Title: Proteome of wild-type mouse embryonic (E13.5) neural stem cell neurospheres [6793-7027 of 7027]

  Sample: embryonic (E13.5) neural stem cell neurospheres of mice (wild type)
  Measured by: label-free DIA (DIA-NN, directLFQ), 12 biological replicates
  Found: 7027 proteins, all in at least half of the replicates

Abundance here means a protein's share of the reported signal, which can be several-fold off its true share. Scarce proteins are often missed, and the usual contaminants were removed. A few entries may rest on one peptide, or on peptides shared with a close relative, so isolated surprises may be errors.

  Gpbp1 [Q6NXH3]	0.94 ppm
  Asdurf [A0A494BB10]	0.94 ppm
  Renbp [P82343]	0.94 ppm
  Cbx6 [Q9DBY5]	0.94 ppm
  Tspan14 [Q8QZY6]	0.94 ppm
  Togaram1 [Q6A070]	0.93 ppm
  Arln [Q99M08]	0.91 ppm
  Ccdc90b [Q8C3X2]	0.91 ppm
  Fosl2 [P47930]	0.91 ppm
  Tada2b [D3Z4Z0]	0.91 ppm
  Traip [Q8VIG6]	0.91 ppm
  Orc2 [Q60862]	0.91 ppm
  Cplx2 [P84086]	0.91 ppm
  Kansl3 [A2RSY1]	0.9 ppm
  Mul1 [Q8VCM5]	0.9 ppm
  Znf146 [Q8BQN6]	0.89 ppm
  Aspm [Q8CJ27]	0.89 ppm
  Stk32a [Q8BGW6]	0.88 ppm
  Rere [Q80TZ9]	0.88 ppm
  Tradd [Q3U0V2]	0.88 ppm
  Atpsckmt [Q9D1Z3]	0.87 ppm
  Agap2 [Q3UHD9]	0.87 ppm
  Cep57 [Q8CEE0]	0.87 ppm
  Tm7sf2 [Q71KT5]	0.87 ppm
  Adat2 [Q6P6J0]	0.86 ppm
  Pef1 [Q8BFY6]	0.86 ppm
  Fbxo10 [Q7TQF2]	0.86 ppm
  Yrdc [Q3U5F4]	0.85 ppm
  Cep76 [Q0VEJ0]	0.85 ppm
  Rsbn1l [D3Z0K6]	0.85 ppm
  Abcb1b/Abcb1a [P06795]	0.85 ppm
  Antkmt [Q501J2]	0.85 ppm
  Rp1l1 [Q8CGM2]	0.84 ppm
  Rbmx2 [Q8R0F5]	0.84 ppm
  Mfsd2a [Q9DA75]	0.84 ppm
  Alg14 [Q9D081]	0.84 ppm
  Mxra7 [Q9CZH7]	0.83 ppm
  Lin54 [Q571G4]	0.83 ppm
  Ccnt2 [Q7TQK0]	0.83 ppm
  Tex2 [Q6ZPJ0]	0.83 ppm
  Znf32 [Q80V23]	0.82 ppm
  Kctd15 [Q8K0E1]	0.81 ppm
  Rgs10 [Q9CQE5]	0.81 ppm
  Msantd3 [Q9CR78]	0.81 ppm
  Trit1 [Q80UN9]	0.81 ppm
  Smyd4 [Q8BTK5]	0.81 ppm
  Atf2 [P16951]	0.81 ppm
  Ckmt2 [Q6P8J7]	0.81 ppm
  Ccdc59 [Q8R2N0]	0.8 ppm
  Rhod [P97348]	0.8 ppm
  Fgfr2/Fgfr3 [P21803]	0.8 ppm
  Znf276 [Q8CE64]	0.8 ppm
  Alg3 [Q8K2A8]	0.8 ppm
  Zfand6 [Q9DCH6]	0.79 ppm
  Kmt5b [Q3U8K7]	0.79 ppm
  Foxn3 [Q499D0]	0.78 ppm
  Mybpc3 [O70468]	0.78 ppm
  Zfp446 [Q8C9M8]	0.78 ppm
  Rab3ip [Q68EF0]	0.77 ppm
  Rchy1 [Q9CR50]	0.77 ppm
  Ctdspl/Ctdsp1 [P58465]	0.77 ppm
  Dnajc18 [Q9CZJ9]	0.77 ppm
  Nudt7 [Q99P30]	0.76 ppm
  Mettl8 [A2AUU0]	0.76 ppm
  Rxra/Rxrb [P28700]	0.76 ppm
  Polr3e [Q9CZT4]	0.76 ppm
  Uqcc4 [Q6RUT7]	0.76 ppm
  Ino80 [Q6ZPV2]	0.76 ppm
  Rexo1 [Q7TT28]	0.76 ppm
  Ankrd26 [Q811D2]	0.75 ppm
  Rlim [Q9WTV7]	0.75 ppm
  Cenps [Q9D084]	0.75 ppm
  Tex261 [Q62302]	0.75 ppm
  Gtpbp2 [Q3UJK4]	0.75 ppm
  Sipa1l3 [G3X9J0]	0.74 ppm
  Mtss1 [Q8R1S4]	0.74 ppm
  Lix1l [Q8BQ89]	0.73 ppm
  Slc41a1 [Q8BJA2]	0.73 ppm
  Rcor3 [Q6PGA0]	0.73 ppm
  Polr2i [P60898]	0.73 ppm
  Myo19 [Q5SV80]	0.73 ppm
  Vps9d1 [Q8C190]	0.73 ppm
  Mob3a [Q8BSU7]	0.72 ppm
  Snap25 [P60879]	0.71 ppm
  Ankrd40 [Q5SUE8]	0.71 ppm
  Akap5 [D3YVF0]	0.71 ppm
  Thumpd2 [Q9CZB3]	0.71 ppm
  Rdh5 [O55240]	0.71 ppm
  Ccdc85c [E9Q6B2]	0.7 ppm
  Mapk8ip1 [Q9WVI9]	0.7 ppm
  Epn3 [Q91W69]	0.7 ppm
  Cby1 [Q9D1C2]	0.7 ppm
  Trip10 [Q8CJ53]	0.7 ppm
  Kcna2 [P63141]	0.7 ppm
  Zcchc17 [Q9ESX4]	0.69 ppm
  Spata31e2 [E9PWP9]	0.69 ppm
  Nrde2 [Q80XC6]	0.69 ppm
  Spata6 [Q3U6K5]	0.69 ppm
  Stard5 [Q9EPQ7]	0.68 ppm
  Q6GQU0 (UPF0524 protein C3orf70 homolog)	0.68 ppm
  Rpp14 [Q9CQH8]	0.67 ppm
  Ankrd50 [A6H6J9]	0.67 ppm
  Znf654 [Q9DAU9]	0.67 ppm
  Celsr1 [O35161]	0.66 ppm
  Acot6/Acot5 [Q32Q92]	0.66 ppm
  Lpgat1 [Q91YX5]	0.66 ppm
  Smg5 [Q6ZPY2]	0.65 ppm
  Mgat5 [Q8R4G6]	0.65 ppm
  Rxrb [P28704]	0.65 ppm
  Ltbp1 [Q8CG19]	0.65 ppm
  Mocs1 [Q5RKZ7]	0.64 ppm
  Q91WD4 (UPF0415 protein C7orf25 homolog)	0.63 ppm
  Tmem222 [Q8BVA2]	0.63 ppm
  Gprin3 [Q8BWS5]	0.62 ppm
  Slc43a2 [Q8CGA3]	0.62 ppm
  Qpctl [Q8BH73]	0.62 ppm
  Grtp1 [Q9D3N8]	0.61 ppm
  Vmn1r54 [Q9EPB8]	0.61 ppm
  Tbc1d2b [Q3U0J8]	0.61 ppm
  Gulp1 [Q8K2A1]	0.6 ppm
  Zfx [P17012]	0.6 ppm
  Amotl2 [Q8K371]	0.6 ppm
  Itm2a [Q61500]	0.6 ppm
  Cenpu [Q8C4M7]	0.59 ppm
  Rbm12b1 [Q80YR9]	0.59 ppm
  Fam98c [E9PYD1]	0.59 ppm
  Notch3 [Q61982]	0.59 ppm
  Tmem9 [Q9CR23]	0.59 ppm
  Cir1 [Q9DA19]	0.58 ppm
  Dtnbp1 [Q91WZ8]	0.58 ppm
  Apol7a [B2RT54]	0.58 ppm
  Kdm2b [Q6P1G2]	0.58 ppm
  Fah [P35505]	0.57 ppm
  Frrs1l [B1AXV0]	0.57 ppm
  Ap4s1 [Q9WVL1]	0.57 ppm
  Mtcl1 [Q3UHU5]	0.57 ppm
  Eif4ebp2 [P70445]	0.57 ppm
  Zdhhc21 [Q9D270]	0.57 ppm
  Efs [Q64355]	0.57 ppm
  Cfap69 [Q8BH53]	0.57 ppm
  Cop1 [Q9R1A8]	0.57 ppm
  Szt2 [A2A9C3]	0.57 ppm
  Ppp2r2c [Q8BG02]	0.55 ppm
  Mgat3 [Q10470]	0.55 ppm
  Tmppe [D3Z286]	0.54 ppm
  Zmat3 [O54836]	0.54 ppm
  Mthfd2l [D3YZG8]	0.54 ppm
  Zbtb21 [E9Q444]	0.54 ppm
  Zmym1 [Q3TJB1]	0.54 ppm
  Rps6ka4 [Q9Z2B9]	0.53 ppm
  Cox6a2 [P43023]	0.53 ppm
  Rubcn [Q80U62]	0.53 ppm
  Plekha1 [Q8BUL6]	0.53 ppm
  Plekha5 [E9Q6H8]	0.53 ppm
  Lgsn [Q8CIX8]	0.52 ppm
  Atg4c [Q811C2]	0.52 ppm
  Mt2 [P02798]	0.51 ppm
  Adam12 [Q61824]	0.51 ppm
  Setd1b [Q8CFT2]	0.51 ppm
  Mt3 [P28184]	0.51 ppm
  Adnp2 [Q8CHC8]	0.51 ppm
  Nfil3 [O08750]	0.5 ppm
  Cript [O70333]	0.5 ppm
  Vangl1 [Q80Z96]	0.49 ppm
  Ndfip2 [Q91ZP6]	0.49 ppm
  Rnd3 [P61588]	0.49 ppm
  Sipa1 [P46062]	0.49 ppm
  Zfp444 [Q3TDV8]	0.48 ppm
  Nsun6 [Q7TS68]	0.48 ppm
  Arf1 [P84078]	0.48 ppm
  Fam107b [Q3TGF2]	0.48 ppm
  Fem1b [Q9Z2G0]	0.48 ppm
  Nr2e1 [Q64104]	0.46 ppm
  Dcaf10 [A2AKB9]	0.46 ppm
  Ccdc149 [F6V035]	0.45 ppm
  Fstl1 [Q62356]	0.45 ppm
  Yap1 [P46938]	0.45 ppm
  Tomt [A1Y9I9]	0.44 ppm
  Q8K039 (Uncharacterized protein KIAA1143 homolog)	0.44 ppm
  Rgl1 [Q60695]	0.44 ppm
  Cfap20dc [Q6P2K3]	0.44 ppm
  Samd4a [Q8CBY1]	0.43 ppm
  Fkbp7 [O54998]	0.42 ppm
  Kansl1 [Q80TG1]	0.42 ppm
  Bbs4 [Q8C1Z7]	0.42 ppm
  Gal3st1 [Q9JHE4]	0.42 ppm
  Plekha7 [Q3UIL6]	0.41 ppm
  Nipa1 [Q8BHK1]	0.41 ppm
  Abcb11 [Q9QY30]	0.4 ppm
  Tbc1d22b [Q80VE5]	0.4 ppm
  Nsmce1 [Q9D720]	0.4 ppm
  Dbx2 [F8VQH7]	0.39 ppm
  Zbtb7b [Q64321]	0.38 ppm
  Vegfa [Q00731]	0.38 ppm
  Cibar1 [Q8BP22]	0.37 ppm
  Ppm1d [Q9QZ67]	0.36 ppm
  Idua [P48441]	0.36 ppm
  Timm10b [Q9WV96]	0.35 ppm
  Dcun1d4 [Q8CCA0]	0.34 ppm
  Rundc3b [Q6PDC0]	0.33 ppm
  Znf12/Zkscan1 [Q7TSI0]	0.33 ppm
  Spred1 [Q924S8]	0.31 ppm
  Bcam [Q9R069]	0.3 ppm
  Lto1 [Q8CH62]	0.3 ppm
  Cep68 [Q8C0D9]	0.29 ppm
  Mef2d [Q63943]	0.29 ppm
  Zp1 [Q62005]	0.28 ppm
  Mcoln3 [Q8R4F0]	0.28 ppm
  Tmem175 [Q9CXY1]	0.28 ppm
  Timm17a [Q9Z0V8]	0.28 ppm
  Smdt1 [Q9DB10]	0.28 ppm
  Ceacam10 [Q61400]	0.27 ppm
  Gemin2 [Q9CQQ4]	0.27 ppm
  Vcf1 [A2A6P4]	0.27 ppm
  Rest [Q8VIG1]	0.26 ppm
  Nos1ap [Q9D3A8]	0.25 ppm
  Shd [O88834]	0.24 ppm
  Ankrd24 [Q80VM7]	0.24 ppm
  Znf467 [Q8JZL0]	0.23 ppm
  Rab11fip1 [Q9D620]	0.22 ppm
  Hmga2 [P52927]	0.21 ppm
  Tatdn2 [B7ZNL9]	0.21 ppm
  Zfp236 [S4R299]	0.2 ppm
  Tgoln1/Tgoln2 [Q62313]	0.2 ppm
  Nudt16/Nudt16l1 [Q6P3D0]	0.19 ppm
  Lcn10 [Q810Z1]	0.19 ppm
  Kif17 [Q99PW8]	0.18 ppm
  Znf260/Znf146 [Q62513]	0.16 ppm
  Tubgcp5 [Q8BKN5]	0.14 ppm
  Rfxap [Q8VCG9]	0.13 ppm
  Foxo1 [Q9R1E0]	0.12 ppm
  Ttc9c [Q810A3]	0.098 ppm
  Abca7 [Q91V24]	0.097 ppm
  Zfhx4 [Q9JJN2]	0.076 ppm
  Dvl2/Dvl3 [Q60838]	0.057 ppm